== Macaca mulatta PNP (Purine nucleoside phosphorylase) ==

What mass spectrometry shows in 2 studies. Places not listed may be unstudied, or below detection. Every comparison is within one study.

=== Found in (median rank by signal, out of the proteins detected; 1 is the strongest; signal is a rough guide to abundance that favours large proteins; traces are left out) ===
* spleen	rank 980 of 6400 (1 study)
* duodenum	rank 1300 of 5900 (1 study)
* entorhinal cortex	rank 840 of 1300 (1 study)